ALDOC Fructose-bisphosphate aldolase, Macaca mulatta

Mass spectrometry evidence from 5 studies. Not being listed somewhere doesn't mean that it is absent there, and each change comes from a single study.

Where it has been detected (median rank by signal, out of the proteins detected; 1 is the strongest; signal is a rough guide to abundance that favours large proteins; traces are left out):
• primary visual cortex: #24 of 1200 (1 study)
• entorhinal cortex: #26 of 1300 (1 study)
• frontal pole: #63 of 6000 (1 study)
• dorsolateral prefrontal cortex: #45 of 1100 (1 study)
• cerebrospinal fluid: #220 of 750 (1 study)
• ileocecum: #880 of 5300 (1 study)
• cecum: #1100 of 6500 (1 study)
• uterus: #950 of 4800 (1 study)
• seminal plasma: #660 of 1600 (1 study)

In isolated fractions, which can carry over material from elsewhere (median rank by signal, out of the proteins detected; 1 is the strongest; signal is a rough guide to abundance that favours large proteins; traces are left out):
• lens nucleus, water-soluble fraction: #38 of 180 (1 study)
• lens nucleus, water-insoluble fraction: #60 of 270 (1 study)